atpE (ATP synthase epsilon chain, chloroplastic), Arabidopsis thaliana

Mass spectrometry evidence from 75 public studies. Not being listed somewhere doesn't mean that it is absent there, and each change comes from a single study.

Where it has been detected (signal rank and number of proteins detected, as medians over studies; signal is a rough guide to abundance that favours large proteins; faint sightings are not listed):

- rosette  #130 of 2700 (4 studies, 68 to 220)
- leaf  #120 of 2300 (16 studies, middle half 77 to 210)
- shoot  #170 of 4100 (6 studies, 100 to 660)
- seedling (Arabidopsis thaliana with Actinacidiphila bryophytorum)  #200 of 2400 (1 study)
- seedling (Arabidopsis thaliana with Actinacidiphila cocklensis)  #210 of 2400 (1 study)
- whole plant  #300 of 4600 (5 studies, 38 to 1300)
- seedling  #300 of 3800 (19 studies, middle half 160 to 610)
- leaf epidermis  #490 of 3700 (1 study)
- leaf epidermis (Arabidopsis thaliana with Fusarium graminearum)  #540 of 3600 (1 study)
- seed  #2300 of 7800 (1 study)
- root  #2100 of 5400 (2 studies, 1200 to 3100)
- cultured cells  #1800 of 3100 (2 studies, 1300 to 2200)

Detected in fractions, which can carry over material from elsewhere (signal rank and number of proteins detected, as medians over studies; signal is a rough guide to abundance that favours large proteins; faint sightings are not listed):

- leaf, thylakoid BN-PAGE band 3  #14 of 380 (1 study)
- shoot, thylakoids  #51 of 2600 (1 study)
- leaf, cell wall  #51 of 2300 (1 study)
- leaf, thylakoid membranes  #39 of 1100 (3 studies, 21 to 40)
- chloroplasts  #57 of 2000 (2 studies, 49 to 65)
- leaf, soluble fraction  #78 of 2000 (2 studies, 34 to 120)
- thylakoid, stroma lamellae  #35 of 410 (1 study)
- thylakoid, grana  #56 of 240 (1 study)
- leaf, thylakoid BN-PAGE band 1  #87 of 460 (1 study)
- leaf, chloroplasts  #160 of 1400 (1 study)
- leaf, membranes  #260 of 1500 (1 study)
- root, plasma membrane  #770 of 4800 (1 study)
- seed, polysomes  #1000 of 5300 (1 study)
- seed, monosomes  #1700 of 5900 (1 study)

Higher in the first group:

- phosphite vs phosphate-starved — Arabidopsis thaliana suspension cell cultures — 1.6x (n=4)
- YFP-AFP2 overexpression vs dwa1 dwa2 double mutant, both in dwa1 dwa2 background — dry seeds of Arabidopsis thaliana — 3.9x (n=3)
- 72 h vs 48 h after imbibition — seeds of Arabidopsis thaliana Col-0 — 4.1x (n=3)
- 24 h white light vs 0 h (etiolated) — whole seedlings of Arabidopsis thaliana Col-0 grown 3 days in the dark — 3.5x (n=3)
- 48 h white light vs 0 h (etiolated) — whole seedlings of Arabidopsis thaliana Col-0 grown 3 days in the dark — 6x (n=3)
- 72 h white light vs 0 h (etiolated) — whole seedlings of Arabidopsis thaliana Col-0 grown 3 days in the dark — 10x (n=3)
- 96 h white light vs 0 h (etiolated) — whole seedlings of Arabidopsis thaliana Col-0 grown 3 days in the dark — 11x (n=3)
- light-grown vs dark-grown — Arabidopsis thaliana cell suspension cultures — 3.3x (n=4)

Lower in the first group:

- ciaf1-1 mutant vs wild type Col-0 — leaves of mature rosette of Arabidopsis thaliana — 1.3x (n=2)
- iron deficiency vs control — rosette leaves of hydroponically grown Arabidopsis thaliana Col-0 plants — 1.5x (n=4)
- simultaneous copper and iron deficiency vs control — rosette leaves of hydroponically grown Arabidopsis thaliana Col-0 plants — 1.5x (n=4)
- gun1-101 clpc1 double mutant (20 days) vs wild type (11 days) — seedlings of Arabidopsis thaliana Col-0 — 3.3x (n=3)
- bpg2-2 mutant vs wild type — 3-day-old Arabidopsis thaliana seedlings — 2.7x (n=3)
- bpg2 mutant with heterozygous uS10c deletion vs wild type — 3-day-old Arabidopsis thaliana seedlings — 11x (n=3)
- lincomycin vs untreated, in Col-0 — 6-day-old Arabidopsis thaliana Col-0 seedlings — quantified only in Col-0 control (n=3)
- lincomycin vs untreated, in gun1-102 mutant — 6-day-old Arabidopsis thaliana gun1-102 mutant seedlings — quantified only in gun1 control (n=3)
- var1-1 mutant vs wild type, under cold stress at 12 °C — whole Arabidopsis thaliana plants — 16x (n=3)
- proUBQ10::sfGFP-MfnG (OMY-producing) vs wild type — shoots of 14-day-old Arabidopsis thaliana seedlings grown on MS Gelzan plates — 1.6x (n=3)
- nitrogen starvation vs control with nitrogen — Arabidopsis thaliana Col-0 plants — 2.5x (n=4)
- nitrogen starvation vs control with nitrogen, in atg5 knockout — Arabidopsis thaliana plants — 5.8x (n=4)
- nitrogen starvation vs control with nitrogen, in atg7 knockout — Arabidopsis thaliana plants — 5.2x (n=4)
- nitrogen starvation vs control with nitrogen, in atg8 nine-gene mutant — Arabidopsis thaliana plants — 4x (n=4)

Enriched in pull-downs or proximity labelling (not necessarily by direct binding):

- YFP-PAD4 pull-down vs YFP alone — GFP-trap pull-downs from rosette leaves of Arabidopsis thaliana 6 h after Pf0-1 avrRps4 infiltration — 2.5x (n=4)
- SAG101-YFP pull-down vs YFP alone — GFP-trap pull-downs from rosette leaves of Arabidopsis thaliana 6 h after Pf0-1 avrRps4 infiltration — 2.9x (n=4)
- YFP-RH3 pull-down vs untransformed control, Pst DC3000 hrcC- inoculated — anti-GFP pull-downs from leaves of adult Arabidopsis thaliana plants inoculated with Pseudomonas syringae pv. tomato DC3000 hrcC- — 4.9x (n=3)
- YFP-RH3 pull-down vs untransformed control, Pst DC3000 (HopZ1a) inoculated — anti-GFP pull-downs from leaves of adult Arabidopsis thaliana plants inoculated with Pseudomonas syringae pv. tomato DC3000 (HopZ1a) — 3.5x (n=3)
- AP-3β-GFP pull-down vs GFP alone — anti-GFP pull-downs from 7-day-old Arabidopsis thaliana seedlings expressing AP-3β-GFP vs anti-GFP pull-downs from 7-day-old Arabidopsis thaliana seedlings expressing GFP — quantified only in AP-3β-GFP (n=2)
- SWP73A-YFP pull-down vs YFP-only control — anti-GFP pull-downs from three-week-old Arabidopsis thaliana plants — 3.1x (n=6)
- SWP73B-YFP pull-down vs YFP-only control — anti-GFP pull-downs from three-week-old Arabidopsis thaliana plants — 2.1x (n=6)
- ERC1-TurboID pull-down vs TurboID alone — streptavidin pull-downs of biotinylated proteins from Arabidopsis thaliana seedlings expressing TurboID — 2.3x (n=3)